## Proteome of cultured human endothelial cells (rows 1–199 of 999)

Human endothelial cells grown in culture were lysed in urea buffer and their proteins digested and measured by label-free mass spectrometry. The study looks for long noncoding RNAs that regulate TIE1, an endothelial receptor tyrosine kinase involved in building and remodelling blood vessels and implicated in diabetic retinopathy, and identifies one it names TAAL. This page pools control cells with cells from a second, unspecified experimental condition.

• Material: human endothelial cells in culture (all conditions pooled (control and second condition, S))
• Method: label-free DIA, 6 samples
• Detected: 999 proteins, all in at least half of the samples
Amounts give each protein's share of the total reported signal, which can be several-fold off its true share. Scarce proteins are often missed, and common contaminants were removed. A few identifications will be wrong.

Histone H2B type 2-F (H2BC18) [Q5QNW6]: 25%; Histone H2A.V (H2AZ2) [Q71UI9]: 8.6%; Vimentin (VIM) [B0YJC4]: 2.8%; Actin gamma 1 (ACTG1) [I3L4N8]: 2.3%; Actin beta (ACTB) [A0A2R8YFE2]: 1%; Histone H3 (H3-3B) [K7EK07]: 0.99%; Tubulin beta chain (TUBB) [Q5JP53]: 0.91%; Prelamin-A/C (LMNA) [P02545]: 0.89%; Elongation factor 1-alpha (EEF1A1) [A0A087WVQ9]: 0.89%; Moesin (MSN) [A0A8V8TKR9]: 0.82%; Glyceraldehyde-3-phosphate dehydrogenase (GAPDH) [P04406]: 0.74%; Tubulin alpha-1A chain (TUBA1A) [Q71U36]: 0.71%; Tropomyosin alpha-3 chain (TPM3) [P06753]: 0.65%; Peptidyl-prolyl cis-trans isomerase (PPIB) [A0A7P0Z497]: 0.61%; ATP synthase F(1) complex subunit alpha, mitochondrial (ATP5F1A) [P25705]: 0.55%; Peroxiredoxin-1 (PRDX1) [A0A0A0MSI0]: 0.55%.
Protein disulfide-isomerase A3 (PDIA3) [A0A8I5KNU9]: 0.53%; ATP synthase subunit beta (ATP5F1B) [H0YH81]: 0.51%; Alpha-enolase (ENO1) [P06733]: 0.48%; Annexin A2 (ANXA2) [P07355]: 0.47%; Myosin-9 (MYH9) [A0A8I5KWT8]: 0.46%; 10 kDa heat shock protein, mitochondrial (HSPE1) [B8ZZL8]: 0.4%; Plectin (PLEC) [Q15149]: 0.39%; Endoplasmin (HSP90B1) [A0A7P0TAE1]: 0.37%; Peptidyl-prolyl cis-trans isomerase A (PPIA) [P62937]: 0.37%; Heterogeneous nuclear ribonucleoproteins A2/B1 (HNRNPA2B1) [P22626]: 0.35%; Heterogeneous nuclear ribonucleoprotein K (HNRNPK) [P61978]: 0.35%; Annexin (ANXA5) [E9PHT9]: 0.34%; Heterogeneous nuclear ribonucleoproteins C1/C2 (HNRNPC) [P07910]: 0.34%; Tubulin beta 4A class IVa (TUBB4A) [M0QX14]: 0.33%; Heat shock protein HSP 90-alpha (HSP90AA1) [P07900]: 0.32%; 14-3-3 protein beta/alpha (YWHAB) [P31946]: 0.31%.
Large ribosomal subunit protein eL13 (RPL13) [P26373]: 0.31%; Neutral alpha-glucosidase AB (GANAB) [Q14697]: 0.31%; Heterogeneous nuclear ribonucleoprotein U (HNRNPU) [Q00839]: 0.3%; Reticulocalbin-1 (RCN1) [Q15293]: 0.29%; Ras-related C3 botulinum toxin substrate 1 (RAC1) [P63000]: 0.29%; Pyruvate kinase PKM (PKM) [P14618]: 0.28%; Histone H2A (MACROH2A2) [A0A7I2V3R0]: 0.26%; Calumenin (CALU) [O43852]: 0.26%; Endoplasmic reticulum chaperone BIP (HSPA5) [A0A7P0TB36]: 0.26%; Large ribosomal subunit protein uL15 (RPL27A) [E9PLL6]: 0.24%; Triosephosphate isomerase (TPI1) [P60174]: 0.23%; Integrin beta-1 (ITGB1) [P05556]: 0.23%; Keratin 18 (KRT18) [F8VZY9]: 0.23%; Synaptic vesicle membrane protein VAT-1 homolog (VAT1) [Q99536]: 0.23%; Calreticulin (CALR) [A0A7P0T861]: 0.23%; Protein disulfide-isomerase (P4HB) [A0A7P0TA71]: 0.23%.
Malate dehydrogenase, mitochondrial (MDH2) [P40926]: 0.22%; Tropomyosin alpha-4 chain (TPM4) [P67936]: 0.22%; Heat shock protein family A (Hsp70) member 8 (HSPA8) [E9PN89]: 0.22%; 60 kDa heat shock protein, mitochondrial (HSPD1) [A0A7I2V2X6]: 0.22%; Filamin-A (FLNA) [P21333]: 0.21%; Serine/arginine-rich splicing factor 3 (SRSF3) [P84103]: 0.21%; Dolichyl-diphosphooligosaccharide--protein glycosyltransferase 48 kDa subunit (DDOST) [P39656]: 0.2%; Eukaryotic initiation factor 4A-II (EIF4A2) [Q14240]: 0.2%; Nucleolin (NCL) [A0A7I2V3F3]: 0.2%; GTP-binding nuclear protein Ran (RAN) [B5MDF5]: 0.2%; Major vault protein (MVP) [H3BQK6]: 0.2%; Small ribosomal subunit protein uS13 (RPS18) [J3JS69]: 0.2%; Serine/arginine-rich splicing factor 5 (SRSF5) [Q13243]: 0.2%; Heterogeneous nuclear ribonucleoprotein R (HNRNPR) [O43390]: 0.19%; Small nuclear ribonucleoprotein-associated proteins B and B' (SNRPB/SNRPN) [P14678]: 0.19%; Reticulon-4 (RTN4) [Q9NQC3]: 0.19%.
Transketolase (TKT) [P29401]: 0.18%; Nucleoside diphosphate kinase B (NME2) [P22392]: 0.18%; Transitional endoplasmic reticulum ATPase (VCP) [A0A7P0TAW3]: 0.18%; Small ribosomal subunit protein uS4 (RPS9) [B5MCT8]: 0.18%; Myosin light chain 12A (MYL12A) [J3QRS3]: 0.18%; Phosphoglycerate kinase 1 (PGK1) [P00558]: 0.18%; Cofilin-2 (CFL2) [Q9Y281]: 0.18%; Profilin (PFN1) [K7EJ44]: 0.18%; Core histone macro-H2A.1 (MACROH2A1) [O75367]: 0.18%; Actin alpha 1, skeletal muscle (ACTA1) [A0A804HKV3]: 0.18%; Annexin (ANXA1) [Q5T3N1]: 0.17%; Filamin-B (FLNB) [O75369]: 0.17%; WD repeat-containing protein 1 (WDR1) [O75083]: 0.17%; Ras-related protein Rab-11A (RAB11A/RAB11B) [P62491]: 0.17%; Alpha-actinin-1 (ACTN1) [P12814]: 0.16%; Myosin light polypeptide 6 (MYL6) [P60660]: 0.16%.
Large ribosomal subunit protein uL30 (RPL7) [A8MUD9]: 0.16%; ATP synthase peripheral stalk subunit OSCP, mitochondrial (ATP5PO) [A0A494C0K9]: 0.16%; Vinculin (VCL) [P18206]: 0.16%; Transaldolase (TALDO1) [P37837]: 0.16%; Large ribosomal subunit protein eL22 (RPL22) [K7ERI7]: 0.16%; Serine/arginine-rich splicing factor 2 (SRSF2) [Q01130]: 0.15%; Guanine nucleotide-binding protein G(i) subunit alpha-2 (GNAI2) [P04899]: 0.15%; Small nuclear ribonucleoprotein Sm D3 (SNRPD3) [P62318]: 0.15%; Small ribosomal subunit protein uS2 (RPSA) [A0A0C4DG17]: 0.15%; Serpin H1 (SERPINH1) [E9PJH8]: 0.15%; Small ribosomal subunit protein RACK1 (RACK1) [D6RHH4]: 0.15%; Platelet endothelial cell adhesion molecule (PECAM1) [P16284]: 0.15%; Transgelin-2 (TAGLN2) [P37802]: 0.15%; Glutamate dehydrogenase 1, mitochondrial (GLUD1) [P00367]: 0.14%; Thioredoxin-dependent peroxide reductase, mitochondrial (PRDX3) [P30048]: 0.14%; Thioredoxin domain-containing protein 5 (TXNDC5) [Q8NBS9]: 0.14%.
Glucosidase 2 subunit beta (PRKCSH) [P14314]: 0.14%; Dihydrolipoyllysine-residue succinyltransferase component of 2-oxoglutarate dehydrogenase complex, mitochondrial (DLST) [P36957]: 0.14%; Ribosomal protein S3A (RPS3A) [D6RG13]: 0.14%; F-actin-capping protein subunit alpha-2 (CAPZA2) [P47755]: 0.14%; 60S ribosomal protein L7a (RPL7A) [Q5T8U3]: 0.14%; Histone H2A.J (H2AJ) [Q9BTM1]: 0.13%; Heat shock 70 kDa protein 1-like (HSPA1L) [Q53FA3]: 0.13%; Protein S100 (S100A6) [R4GN98]: 0.13%; Splicing factor proline and glutamine rich (SFPQ) [A0A8Q3WMA7]: 0.13%; Calpain-2 catalytic subunit (CAPN2) [P17655]: 0.13%; Heterogeneous nuclear ribonucleoprotein D (HNRNPD) [D6RF44]: 0.12%; Protein disulfide-isomerase A6 (PDIA6) [Q15084]: 0.12%; Large ribosomal subunit protein eL18 (RPL18) [Q07020]: 0.12%; Eukaryotic translation initiation factor 5A-1 (EIF5A) [P63241]: 0.12%; Large ribosomal subunit protein uL4 (RPL4) [H3BM89]: 0.12%; Ras homolog family member C (RHOC) [Q5JR08]: 0.12%.
Heterogeneous nuclear ribonucleoprotein M (HNRNPM) [P52272]: 0.12%; Dolichyl-diphosphooligosaccharide--protein glycosyltransferase subunit 1 (RPN1) [B7Z4L4]: 0.12%; Annexin A6 (ANXA6) [P08133]: 0.12%; Interleukin enhancer-binding factor 3 (ILF3) [Q12906]: 0.12%; Heat shock protein beta-1 (HSPB1) [A0A6Q8PFK8]: 0.12%; Histone H1.0 (H1-0) [P07305]: 0.12%; Clathrin heavy chain 1 (CLTC) [Q00610]: 0.12%; Large ribosomal subunit protein eL31 (RPL31) [P62899]: 0.11%; Zinc finger protein 185 (ZNF185) [O15231]: 0.11%; Hexokinase-1 (HK1) [P19367]: 0.11%; Lamin B1 (LMNB1) [E9PBF6]: 0.11%; Cytochrome c (CYCS) [C9JFR7]: 0.11%; 6-phosphogluconate dehydrogenase, decarboxylating (PGD) [P52209]: 0.11%; Nucleophosmin (NPM1) [P06748]: 0.11%; NEDD8-activating enzyme E1 catalytic subunit (UBA3) [Q8TBC4]: 0.11%; Calnexin (CANX) [P27824]: 0.1%.
Small ribosomal subunit protein uS10 (RPS20) [P60866]: 0.1%; Galectin (LGALS3) [G3V3R6]: 0.1%; Glucose-6-phosphate isomerase (GPI) [P06744]: 0.1%; ADP/ATP translocase (SLC25A4) [V9GYG0]: 0.1%; Ubiquitin-like modifier-activating enzyme 1 (UBA1) [P22314]: 0.1%; Translocon-associated protein subunit delta (SSR4) [A6NLM8]: 0.1%; 3-hydroxyacyl-CoA dehydrogenase type-2 (HSD17B10) [A0A804HHW5]: 0.099%; Large ribosomal subunit protein eL14 (RPL14) [E7EPB3]: 0.099%; Small ribosomal subunit protein uS15 (RPS13) [J3KMX5]: 0.099%; Heterogeneous nuclear ribonucleoprotein D-like (HNRNPDL) [O14979]: 0.099%; Prosaposin (PSAP) [P07602]: 0.099%; Dihydropyrimidinase-related protein 2 (DPYSL2) [Q16555]: 0.098%; Ras-related protein Ral-B (RALB) [P11234]: 0.097%; Fructose-bisphosphate aldolase A (ALDOA) [P04075]: 0.097%; Filamin-C (FLNC) [Q14315]: 0.096%; RAB1B, member RAS oncogene family (RAB1B) [E9PLD0]: 0.096%.
Annexin (ANXA3) [D6RA82]: 0.096%; Glucose-6-phosphate 1-dehydrogenase (G6PD) [P11413]: 0.095%; Proteasome subunit alpha type-1 (PSMA1) [P25786]: 0.092%; Proliferation-associated protein 2G4 (PA2G4) [Q9UQ80]: 0.092%; Citrate synthase (CS) [B4DJV2]: 0.092%; Glutathione S-transferase P (GSTP1) [A8MX94]: 0.091%; Intercellular adhesion molecule 2 (ICAM2) [J3QRT5]: 0.09%; L-lactate dehydrogenase A chain (LDHA) [P00338]: 0.09%; IQ motif containing GTPase activating protein 1 (IQGAP1) [H0YLE8]: 0.09%; Protein SET (SET) [Q01105]: 0.09%; X-ray repair cross-complementing protein 6 (XRCC6) [P12956]: 0.089%; Ribosomal protein L26 (RPL26) [J3QQV1]: 0.089%; Large ribosomal subunit protein eL24 (RPL24) [C9JNW5]: 0.088%; Eukaryotic translation initiation factor 6 (EIF6) [B7ZBH1]: 0.085%; T-complex protein 1 subunit eta (CCT7) [Q99832]: 0.085%; Large ribosomal subunit protein uL5 (RPL11) [P62913]: 0.085%.
CD44 antigen (CD44) [P16070]: 0.085%; Serine--tRNA ligase, cytoplasmic (SARS1) [Q5T5C7]: 0.084%; 40S ribosomal protein S15a (RPS15A) [I3L3P7]: 0.084%; Cathepsin B (CTSB) [A0A7I2V2J1]: 0.084%; Myoferlin (MYOF) [Q9NZM1]: 0.084%; Dysferlin (DYSF) [O75923]: 0.084%; Elongation factor 1-gamma (EEF1G) [P26641]: 0.083%; RNA-binding protein with serine-rich domain 1 (RNPS1) [Q15287]: 0.082%; Rho GDP-dissociation inhibitor 1 (ARHGDIA) [J3QQX2]: 0.081%; SH3 domain-binding glutamic acid-rich-like protein 3 (SH3BGRL3) [Q5T123]: 0.081%; Small ribosomal subunit protein uS9 (RPS16) [M0R210]: 0.08%; Far upstream element-binding protein 2 (KHSRP) [M0R0C6]: 0.08%; Lactoylglutathione lyase (GLO1) [Q04760]: 0.079%; Large ribosomal subunit protein uL23 (RPL23A) [A8MUS3]: 0.079%; Probable ATP-dependent RNA helicase DDX17 (DDX17) [Q92841]: 0.079%; EF-hand calcium-binding domain-containing protein 11 (CALM2) [E7EMB3]: 0.079%.
Parkinson disease protein 7 homolog (PARK7) [K7ELW0]: 0.078%; Mitogen-activated protein kinase 10 (MAPK10) [P53779]: 0.078%; Membrane-associated progesterone receptor component 2 (PGRMC2) [O15173]: 0.078%; Dihydropyrimidinase-related protein 3 (DPYSL3) [Q14195]: 0.078%; Trifunctional enzyme subunit beta, mitochondrial (HADHB) [P55084]: 0.078%; Small ribosomal subunit protein uS5 (RPS2) [E9PQD7]: 0.077%; Dolichyl-diphosphooligosaccharide--protein glycosyltransferase subunit STT3A (STT3A) [P46977]: 0.077%; Spliceosome RNA helicase DDX39B (DDX39B) [Q13838]: 0.077%; Peroxiredoxin-5, mitochondrial (PRDX5) [P30044]: 0.077%; U5 small nuclear ribonucleoprotein 200 kDa helicase (SNRNP200) [A0A494C1A5]: 0.076%; Elongation factor 1-delta (EEF1D) [P29692]: 0.076%; Cytoplasmic dynein 1 heavy chain 1 (DYNC1H1) [A0A2R8Y5T0]: 0.075%; Exportin-2 (CSE1L) [P55060]: 0.075%; thioredoxin-dependent peroxiredoxin (PRDX4) [H7C3T4]: 0.075%; Ribosomal protein S19 (RPS19) [M0QYF7]: 0.075%; FAU ubiquitin like and ribosomal protein S30 fusion (FAU) [E9PR30]: 0.074%.
Ribosomal protein L6 (RPL6) [F8VZ45]: 0.074%; Basigin (BSG) [P35613]: 0.074%; Prohibitin 1 (PHB1) [P35232]: 0.073%; Protein disulfide-isomerase (PDIA4) [A0A499FI48]: 0.073%; Signal recognition particle 9 kDa protein (SRP9) [P49458]: 0.073%; Stress-70 protein, mitochondrial (HSPA9) [A0A7I2V2G2]: 0.073%; Probable ATP-dependent RNA helicase DDX5 (DDX5) [P17844]: 0.072%.

Histones lead the list, ahead of a cytoskeleton rich in vimentin, actins, tubulins, moesin, lamin A/C and non-muscle myosin. ER-resident folding proteins (PPIB, PDIA3, endoplasmin, BiP, calreticulin, P4HB, calumenin, reticulocalbin) and glycolytic enzymes (GAPDH, enolase, pyruvate kinase, triosephosphate isomerase) are also prominent, as expected for a secretory, highly glycolytic cell type.